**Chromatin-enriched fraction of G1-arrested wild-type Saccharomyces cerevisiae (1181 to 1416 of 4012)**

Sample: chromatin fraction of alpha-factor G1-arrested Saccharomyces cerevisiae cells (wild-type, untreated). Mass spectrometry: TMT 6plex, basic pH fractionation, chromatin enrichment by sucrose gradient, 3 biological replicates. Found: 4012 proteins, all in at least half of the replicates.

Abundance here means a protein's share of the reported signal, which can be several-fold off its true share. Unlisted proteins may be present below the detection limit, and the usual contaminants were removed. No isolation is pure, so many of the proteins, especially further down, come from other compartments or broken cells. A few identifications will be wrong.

| gene name | abundance (ppm) |
| --- | --- |
| WHI2 | 180 |
| SIN4 | 180 |
| MEF1 | 180 |
| VPS33 | 180 |
| TRS120 | 180 |
| YRB1 | 180 |
| TEX1 | 180 |
| SLC1 | 170 |
| PAR32 | 170 |
| ERG9 | 170 |
| BAT1 | 170 |
| APL6 | 170 |
| NTH1 | 170 |
| HEK2 | 170 |
| RFC5 | 170 |
| PGM1 | 170 |
| FUM1 | 170 |
| TOM40 | 170 |
| SKN7 | 170 |
| LSB1 | 170 |
| PDC2 | 170 |
| STE24 | 170 |
| PRP9 | 170 |
| RFC4 | 170 |
| ERG27 | 170 |
| YPK1 | 170 |
| LEU9 | 170 |
| RNH70 | 170 |
| SPE2 | 170 |
| HSP150 | 170 |
| DOT1 | 170 |
| YHR097C | 170 |
| EFR3 | 170 |
| TIM21 | 170 |
| FHL1 | 170 |
| NMA111 | 170 |
| PHO81 | 170 |
| YBR056W | 170 |
| GLC7 | 170 |
| UTP30 | 170 |
| MRPS8 | 170 |
| ERV25 | 170 |
| RPT1 | 170 |
| TUM1 | 170 |
| SER1 | 170 |
| MPH1 | 170 |
| RIO2 | 170 |
| PSG1 | 170 |
| YML119W | 170 |
| GNP1 | 170 |
| INP53 | 170 |
| FMP27 | 170 |
| TY1B-DR3 | 170 |
| CSR1 | 170 |
| CDC28 | 170 |
| APM4 | 170 |
| SEC66 | 170 |
| PIN3 | 170 |
| CMP2 | 170 |
| LSB3 | 170 |
| ACE2 | 170 |
| ACO2 | 170 |
| RRF1 | 170 |
| FAB1 | 170 |
| SFB2 | 170 |
| LOC1 | 170 |
| CBK1 | 170 |
| AAT1 | 170 |
| SEC15 | 170 |
| ARO8 | 170 |
| ORC6 | 170 |
| DIG2 | 170 |
| RIA1 | 170 |
| RRP36 | 170 |
| LCB5 | 170 |
| MON2 | 160 |
| TOD6 | 160 |
| LCB1 | 160 |
| YOL057W | 160 |
| PRE6 | 160 |
| DPH1 | 160 |
| SHM1 | 160 |
| YPR1 | 160 |
| PRD1 | 160 |
| LCB4 | 160 |
| RKR1 | 160 |
| APJ1 | 160 |
| AMD1 | 160 |
| GUP1 | 160 |
| DUN1 | 160 |
| CEG1 | 160 |
| YNR040W | 160 |
| GBP2 | 160 |
| PDX1 | 160 |
| NEO1 | 160 |
| UPC2 | 160 |
| BNI1 | 160 |
| YRR1 | 160 |
| CEP3 | 160 |
| RGD2 | 160 |
| SSL2 | 160 |
| GPD2 | 160 |
| VMS1 | 160 |
| DPB4 | 160 |
| LSM12 | 160 |
| CAB2 | 160 |
| PRS5 | 160 |
| RTT106 | 160 |
| SDH2 | 160 |
| SEY1 | 160 |
| SAC3 | 160 |
| LAM1 | 160 |
| GSF2 | 160 |
| HXT7 | 160 |
| LMO1 | 160 |
| VPS34 | 160 |
| ERV41 | 160 |
| MRPL10 | 160 |
| SWI1 | 160 |
| CTK1 | 160 |
| JIP4 | 160 |
| CNM67 | 160 |
| UBP2 | 160 |
| ERP4 | 160 |
| BMT5 | 160 |
| EPL1 | 160 |
| SWD2 | 160 |
| RSM7 | 160 |
| VPS17 | 160 |
| AZF1 | 160 |
| VTC3 | 160 |
| PRP2 | 160 |
| PRP21 | 160 |
| NUP84 | 160 |
| UGP1 | 160 |
| IRR1 | 160 |
| MXR1 | 160 |
| RCK2 | 160 |
| DBF2 | 160 |
| DPH5 | 160 |
| MAD1 | 160 |
| ANP1 | 160 |
| GUK1 | 160 |
| RNQ1 | 160 |
| MAK10 | 150 |
| TIF35 | 150 |
| ALY2 | 150 |
| TY3B-I | 150 |
| MRPL22 | 150 |
| BRO1 | 150 |
| SMY2 | 150 |
| URK1 | 150 |
| PRP42 | 150 |
| FRD1 | 150 |
| SRL2 | 150 |
| RRN9 | 150 |
| ECM5 | 150 |
| SRV2 | 150 |
| COG4 | 150 |
| PEP1 | 150 |
| YPT1 | 150 |
| YML131W | 150 |
| ISD11 | 150 |
| AIM10 | 150 |
| LRS4 | 150 |
| TAF10 | 150 |
| ACK1 | 150 |
| MDY2 | 150 |
| HSH155 | 150 |
| ARC40 | 150 |
| TRM44 | 150 |
| NAM2 | 150 |
| MEU1 | 150 |
| RMD9 | 150 |
| ERG29 | 150 |
| URA1 | 150 |
| UBP8 | 150 |
| ACL4 | 150 |
| IRA2 | 150 |
| CPA1 | 150 |
| TAF11 | 150 |
| CYC2 | 150 |
| HIS5 | 150 |
| MEX67 | 150 |
| GLN1 | 150 |
| VPS5 | 150 |
| YLR179C | 150 |
| PTK2 | 150 |
| TMA108 | 150 |
| SKY1 | 150 |
| UBP6 | 150 |
| HNT1 | 150 |
| PGA3 | 150 |
| RPL40A | 150 |
| LYS1 | 150 |
| HST1 | 150 |
| PRP40 | 150 |
| CAJ1 | 150 |
| HAL9 | 150 |
| TRM2 | 150 |
| CHO2 | 150 |
| RET3 | 150 |
| SNF5 | 150 |
| VOA1 | 150 |
| BOI2 | 150 |
| TRM8 | 150 |
| NBA1 | 150 |
| EXP1 | 150 |
| DPH6 | 150 |
| FKH1 | 150 |
| IML2 | 150 |
| HER1 | 150 |
| EMC4 | 140 |
| YMR178W | 140 |
| KAP104 | 140 |
| MAM33 | 140 |
| OST1 | 140 |
| PRP19 | 140 |
| RKM3 | 140 |
| CKB1 | 140 |
| DYS1 | 140 |
| USO1 | 140 |
| YLL032C | 140 |
| MRPL40 | 140 |
| SNX3 | 140 |
| EPS1 | 140 |
| DOP1 | 140 |
| BCD1 | 140 |
| MRPL24 | 140 |
| NRD1 | 140 |
| SFH5 | 140 |
| IPI1 | 140 |
| BLM10 | 140 |
| OAF3 | 140 |
| CDC1 | 140 |
| HGH1 | 140 |